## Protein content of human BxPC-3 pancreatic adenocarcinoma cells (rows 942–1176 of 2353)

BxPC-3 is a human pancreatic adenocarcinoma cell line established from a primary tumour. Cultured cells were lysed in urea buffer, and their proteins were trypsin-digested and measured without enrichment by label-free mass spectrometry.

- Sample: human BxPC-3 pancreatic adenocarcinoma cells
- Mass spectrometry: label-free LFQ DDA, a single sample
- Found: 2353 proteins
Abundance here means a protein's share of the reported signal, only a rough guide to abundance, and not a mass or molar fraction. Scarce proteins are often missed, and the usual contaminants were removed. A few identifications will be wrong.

TAF15 (TATA-binding protein-associated factor 2N): 120 ppm; DCTN1 (Dynactin subunit 1): 120 ppm; G3BP2 (Ras GTPase-activating protein-binding protein 2): 120 ppm; CYB5B (Cytochrome b5 type B): 120 ppm; FBLN1 (Fibulin-1): 120 ppm; OXCT1 (Succinyl-CoA:3-ketoacid coenzyme A transferase 1, mitochondrial): 120 ppm; EIF3G (Eukaryotic translation initiation factor 3 subunit G): 120 ppm; PAFAH1B3 (Platelet-activating factor acetylhydrolase IB subunit alpha1): 120 ppm; HSD17B12 (Very-long-chain 3-oxoacyl-CoA reductase): 120 ppm; TRA2B (Transformer-2 protein homolog beta): 120 ppm; PLXNB2 (Plexin-B2): 120 ppm; PHF6 (PHD finger protein 6): 120 ppm; EIF3H (Eukaryotic translation initiation factor 3 subunit H): 120 ppm; GRB2 (Growth factor receptor-bound protein 2): 120 ppm; MCTS1 (Malignant T-cell-amplified sequence 1): 120 ppm; PSMB3 (Proteasome subunit beta type-3): 120 ppm.
VDAC3 (Non-selective voltage-gated ion channel VDAC3): 120 ppm; SPINT2 (Kunitz-type protease inhibitor 2): 120 ppm; HDAC1 (Histone deacetylase 1): 120 ppm; PRKAR1A (cAMP-dependent protein kinase type I-alpha regulatory subunit): 120 ppm; VBP1 (Prefoldin subunit 3): 120 ppm; ACIN1 (Apoptotic chromatin condensation inducer in the nucleus): 120 ppm; LAMC2 (Laminin subunit gamma-2): 120 ppm; COX6A1 (Cytochrome c oxidase subunit 6A1, mitochondrial): 120 ppm; SUMO1 (Small ubiquitin-related modifier 1): 110 ppm; PPP1CB (Serine/threonine-protein phosphatase PP1-beta catalytic subunit): 110 ppm; IGF2BP3 (Insulin-like growth factor 2 mRNA-binding protein 3): 110 ppm; COX6C (Cytochrome c oxidase subunit 6C): 110 ppm; GALE (UDP-glucose 4-epimerase): 110 ppm; POFUT1 (GDP-fucose protein O-fucosyltransferase 1): 110 ppm; NUCB1 (Nucleobindin-1): 110 ppm; AK4 (Adenylate kinase 4, mitochondrial): 110 ppm.
PSMD14 (26S proteasome non-ATPase regulatory subunit 14): 110 ppm; MPRIP (Myosin phosphatase Rho-interacting protein): 110 ppm; ALDH7A1 (Alpha-aminoadipic semialdehyde dehydrogenase): 110 ppm; SRP72 (Signal recognition particle subunit SRP72): 110 ppm; UBE2C (Ubiquitin-conjugating enzyme E2 C): 110 ppm; TJP2 (Tight junction protein 2): 110 ppm; TXNDC12 (Thioredoxin domain-containing protein 12): 110 ppm; ECHS1 (Enoyl-CoA hydratase, mitochondrial): 110 ppm; EPS8L2 (Epidermal growth factor receptor kinase substrate 8-like protein 2): 110 ppm; GLG1 (Golgi apparatus protein 1): 110 ppm; GRHPR (Glyoxylate reductase/hydroxypyruvate reductase): 110 ppm; ENAH (Protein enabled homolog): 110 ppm; CKAP5 (Cytoskeleton-associated protein 5): 110 ppm; TXLNA (Alpha-taxilin): 110 ppm; PPT1 (Palmitoyl-protein thioesterase 1): 110 ppm; PFDN6 (Prefoldin subunit 6): 110 ppm.
CLINT1 (Clathrin interactor 1): 110 ppm; KLC1 (Kinesin light chain 1): 110 ppm; PODXL (Podocalyxin): 110 ppm; PPIH (Peptidyl-prolyl cis-trans isomerase H): 110 ppm; PSMA2 (Proteasome subunit alpha type-2): 110 ppm; CDC5L (Cell division cycle 5-like protein): 110 ppm; EIF1AX/EIF1AY (Eukaryotic translation initiation factor 1A, X-chromosomal): 110 ppm; SLC1A5 (Neutral amino acid transporter B(0)): 110 ppm; DPP3 (Dipeptidyl peptidase 3): 110 ppm; GLS (Glutaminase kidney isoform, mitochondrial): 110 ppm; UGGT1 (UDP-glucose:glycoprotein glucosyltransferase 1): 110 ppm; UGP2 (UTP--glucose-1-phosphate uridylyltransferase): 110 ppm; DNM2 (Dynamin-2): 110 ppm; ATOX1 (Copper transport protein ATOX1): 110 ppm; AGPS (Alkyldihydroxyacetonephosphate synthase, peroxisomal): 110 ppm; ADH5 (Alcohol dehydrogenase class-3): 110 ppm.
SERPINB6 (Serpin B6): 110 ppm; CNN3 (Calponin-3): 110 ppm; VPS29 (Vacuolar protein sorting-associated protein 29): 110 ppm; GPD2 (Glycerol-3-phosphate dehydrogenase, mitochondrial): 110 ppm; CRYZ (Quinone oxidoreductase): 110 ppm; PSMD10 (26S proteasome non-ATPase regulatory subunit 10): 100 ppm; NUDCD1 (NudC domain-containing protein 1): 100 ppm; SSR1 (Translocon-associated protein subunit alpha): 100 ppm; MTREX (Exosome RNA helicase MTR4): 100 ppm; STAM (Signal transducing adapter molecule 1): 100 ppm; WDR77 (Methylosome protein WDR77): 100 ppm; SEC61B (Protein transport protein Sec61 subunit beta): 100 ppm; CYC1 (Cytochrome c1, heme protein, mitochondrial): 100 ppm; CSNK2B (Casein kinase II subunit beta): 100 ppm; NMT1 (Glycylpeptide N-tetradecanoyltransferase 1): 100 ppm; ADK (Adenosine kinase): 100 ppm.
SNRPA (U1 small nuclear ribonucleoprotein A): 100 ppm; PPP1R13L (RelA-associated inhibitor): 100 ppm; FAM50A (Protein FAM50A): 100 ppm; SAE1 (SUMO-activating enzyme subunit 1): 100 ppm; MAGOH (Protein mago nashi homolog): 100 ppm; SEC13 (Protein SEC13 homolog): 100 ppm; THBS1 (Thrombospondin-1): 100 ppm; THOP1 (Thimet oligopeptidase): 100 ppm; PNPT1 (Polyribonucleotide nucleotidyltransferase 1, mitochondrial): 100 ppm; EIF1 (Eukaryotic translation initiation factor 1): 100 ppm; IDE (Insulin-degrading enzyme): 100 ppm; PSME3 (Proteasome activator complex subunit 3): 100 ppm; PAFAH1B1 (Platelet-activating factor acetylhydrolase IB subunit beta): 100 ppm; CUL4B (Cullin-4B): 100 ppm; DNM1L (Dynamin-1-like protein): 99 ppm; LYPLA1 (Acyl-protein thioesterase 1): 99 ppm.
NT5DC1 (5'-nucleotidase domain-containing protein 1): 99 ppm; PPP6R3 (Serine/threonine-protein phosphatase 6 regulatory subunit 3): 99 ppm; RTRAF (RNA transcription, translation and transport factor protein): 98 ppm; DBNL (Drebrin-like protein): 98 ppm; ADIRF (Adipogenesis regulatory factor): 98 ppm; NAA15 (N-alpha-acetyltransferase 15, NatA auxiliary subunit): 98 ppm; ATP1B1 (Sodium/potassium-transporting ATPase subunit beta-1): 97 ppm; GSTM3 (Glutathione S-transferase Mu 3): 97 ppm; ACAA2 (3-ketoacyl-CoA thiolase, mitochondrial): 97 ppm; BZW2 (eIF5-mimic protein 1): 97 ppm; COPE (Coatomer subunit epsilon): 97 ppm; ALDH9A1 (4-trimethylaminobutyraldehyde dehydrogenase): 96 ppm; SEC24C (Protein transport protein Sec24C): 96 ppm; HMGB3 (High mobility group protein B3): 96 ppm; ACTL6A (Actin-like protein 6A): 96 ppm; SKP1 (S-phase kinase-associated protein 1): 96 ppm.
DBN1 (Drebrin): 95 ppm; PFAS (Phosphoribosylformylglycinamidine synthase): 95 ppm; PYCR1 (Pyrroline-5-carboxylate reductase 1, mitochondrial): 95 ppm; NIT2 (Omega-amidase NIT2): 95 ppm; AKR1C3 (Aldo-keto reductase family 1 member C3): 95 ppm; CCN1 (CCN family member 1): 95 ppm; DFFA (DNA fragmentation factor subunit alpha): 95 ppm; MYO6 (Unconventional myosin-VI): 95 ppm; CDH3 (Cadherin-3): 94 ppm; DENR (Density-regulated protein): 94 ppm; NDUFA8 (NADH dehydrogenase [ubiquinone] 1 alpha subcomplex subunit 8): 94 ppm; CYRIB (CYFIP-related Rac1 interactor B): 94 ppm; PFDN1 (Prefoldin subunit 1): 94 ppm; DTYMK (Thymidylate kinase): 94 ppm; SRSF9 (Serine/arginine-rich splicing factor 9): 94 ppm; TK1 (Thymidine kinase, cytosolic): 94 ppm.
LBR (Delta(14)-sterol reductase LBR): 94 ppm; ITPA (Inosine triphosphate pyrophosphatase): 94 ppm; GSTK1 (Glutathione S-transferase kappa 1): 94 ppm; MGST1 (Microsomal glutathione S-transferase 1): 93 ppm; DNAJC9 (DnaJ homolog subfamily C member 9): 93 ppm; SLC16A1 (Monocarboxylate transporter 1): 93 ppm; UMPS (Uridine 5'-monophosphate synthase): 93 ppm; TUBB6 (Tubulin beta-6 chain): 93 ppm; ADAR (Double-stranded RNA-specific adenosine deaminase): 93 ppm; SRP68 (Signal recognition particle subunit SRP68): 93 ppm; NNT (NAD(P) transhydrogenase, mitochondrial): 92 ppm; VPS26A (Vacuolar protein sorting-associated protein 26A): 92 ppm; AP2M1 (AP-2 complex subunit mu): 92 ppm; ACAT2 (Acetyl-CoA acetyltransferase, cytosolic): 92 ppm; IPO9 (Importin-9): 92 ppm; NUP155 (Nuclear pore complex protein Nup155): 91 ppm.
HMOX2 (Heme oxygenase 2): 91 ppm; PC (Pyruvate carboxylase, mitochondrial): 91 ppm; PRPF4 (U4/U6 small nuclear ribonucleoprotein Prp4): 91 ppm; F11R (Junctional adhesion molecule A): 91 ppm; PRPF6 (Pre-mRNA-processing factor 6): 91 ppm; STT3A (Dolichyl-diphosphooligosaccharide--protein glycosyltransferase subunit STT3A): 91 ppm; CYB5R3 (NADH-cytochrome b5 reductase 3): 91 ppm; NCAPD2 (Condensin complex subunit 1): 91 ppm; CTSZ (Cathepsin Z): 90 ppm; GNAI3 (Guanine nucleotide-binding protein G(i) subunit alpha-3): 90 ppm; SMS (Spermine synthase): 90 ppm; SRP9 (Signal recognition particle 9 kDa protein): 90 ppm; IFI16 (Gamma-interferon-inducible protein 16): 90 ppm; SNX1 (Sorting nexin-1): 90 ppm; ASPH (Aspartyl/asparaginyl beta-hydroxylase): 89 ppm; GAGE6/GAGE5 (G antigen 6): 89 ppm.
RPL14 (Large ribosomal subunit protein eL14): 89 ppm; ADSL (Adenylosuccinate lyase): 89 ppm; RBM8A (RNA-binding protein 8A): 89 ppm; GIPC1 (PDZ domain-containing protein GIPC1): 89 ppm; SPAG9 (C-Jun-amino-terminal kinase-interacting protein 4): 89 ppm; ALDH3A2 (Aldehyde dehydrogenase family 3 member A2): 88 ppm; DNAJB11 (DnaJ homolog subfamily B member 11): 88 ppm; PAFAH1B2 (Platelet-activating factor acetylhydrolase IB subunit alpha2): 88 ppm; TWF1 (Twinfilin-1): 88 ppm; HM13 (Signal peptide peptidase): 88 ppm; FARSA (Phenylalanine--tRNA ligase alpha subunit): 88 ppm; COPS3 (COP9 signalosome complex subunit 3): 88 ppm; PSMD8 (26S proteasome non-ATPase regulatory subunit 8): 88 ppm; CPSF6 (Cleavage and polyadenylation specificity factor subunit 6): 88 ppm; CD9 (CD9 antigen): 88 ppm; FAH (Fumarylacetoacetase): 88 ppm.
ACAA1 (3-ketoacyl-CoA thiolase, peroxisomal): 87 ppm; SARS1 (Serine--tRNA ligase, cytoplasmic): 87 ppm; PFN2 (Profilin-2): 87 ppm; TECR (Very-long-chain enoyl-CoA reductase): 87 ppm; CAB39 (Calcium-binding protein 39): 87 ppm; LYPLA2 (Acyl-protein thioesterase 2): 86 ppm; LONP1 (Lon protease homolog, mitochondrial): 86 ppm; CISD1 (CDGSH iron-sulfur domain-containing protein 1): 86 ppm; PCNP (PEST proteolytic signal-containing nuclear protein): 86 ppm; PRPF40A (Pre-mRNA-processing factor 40 homolog A): 85 ppm; COX6B1 (Cytochrome c oxidase subunit 6B1): 85 ppm; MAT2B (Methionine adenosyltransferase 2 subunit beta): 85 ppm; MTDH (Protein LYRIC): 85 ppm; TPM1 (Tropomyosin alpha-1 chain): 85 ppm; PFDN5 (Prefoldin subunit 5): 84 ppm; SLC25A3 (Solute carrier family 25 member 3): 84 ppm.
PPA2 (Inorganic pyrophosphatase 2, mitochondrial): 84 ppm; COPS2 (COP9 signalosome complex subunit 2): 84 ppm; SEC22B (Vesicle-trafficking protein SEC22b): 84 ppm; DLAT (Dihydrolipoyllysine-residue acetyltransferase component of pyruvate dehydrogenase complex, mitochondrial): 84 ppm; MET (Hepatocyte growth factor receptor): 84 ppm; H1-2 (Histone H1.2): 84 ppm; CD2AP (CD2-associated protein): 83 ppm; CCDC47 (PAT complex subunit CCDC47): 83 ppm; CCDC6 (Coiled-coil domain-containing protein 6): 83 ppm; ATXN10 (Ataxin-10): 83 ppm; PICALM (Phosphatidylinositol-binding clathrin assembly protein): 83 ppm; RPRD1B (Regulation of nuclear pre-mRNA domain-containing protein 1B): 83 ppm; GNL3 (Guanine nucleotide-binding protein-like 3): 82 ppm; PPP1R14B (Protein phosphatase 1 regulatory subunit 14B): 82 ppm; PSMD9 (26S proteasome non-ATPase regulatory subunit 9): 82 ppm; PDCD10 (Programmed cell death protein 10): 82 ppm.
ANP32E (Acidic leucine-rich nuclear phosphoprotein 32 family member E): 81 ppm; HMGN1 (Non-histone chromosomal protein HMG-14): 81 ppm; STAT3 (Signal transducer and activator of transcription 3): 81 ppm; RCN2 (Reticulocalbin-2): 81 ppm; PSIP1 (PC4 and SFRS1-interacting protein): 81 ppm; SRRM1 (Serine/arginine repetitive matrix protein 1): 81 ppm; CLIC4 (Chloride intracellular channel protein 4): 80 ppm; GCLM (Glutamate--cysteine ligase regulatory subunit): 80 ppm; GFM1 (Elongation factor G, mitochondrial): 80 ppm; NOSIP (Nitric oxide synthase-interacting protein): 80 ppm; PGAM5 (Serine/threonine-protein phosphatase PGAM5, mitochondrial): 80 ppm; HAT1 (Histone acetyltransferase type B catalytic subunit): 80 ppm; CPT1A (Carnitine O-palmitoyltransferase 1, liver isoform): 79 ppm; ESYT2 (Extended synaptotagmin-2): 79 ppm; PTGFRN (Prostaglandin F2 receptor negative regulator): 79 ppm; COMT (Catechol O-methyltransferase): 79 ppm.
TPP2 (Tripeptidyl-peptidase 2): 79 ppm; TOMM22 (Mitochondrial import receptor subunit TOM22 homolog): 79 ppm; SDCBP (Syntenin-1): 79 ppm; UNC13D (Protein unc-13 homolog D): 79 ppm; EIF2AK2 (Interferon-induced, double-stranded RNA-activated protein kinase): 79 ppm; GNPNAT1 (Glucosamine 6-phosphate N-acetyltransferase): 79 ppm; MYDGF (Myeloid-derived growth factor): 79 ppm; TWF2 (Twinfilin-2): 79 ppm; SNRPC (U1 small nuclear ribonucleoprotein C): 79 ppm; PAIP1 (Polyadenylate-binding protein-interacting protein 1): 78 ppm; GLUL (Glutamine synthetase): 78 ppm.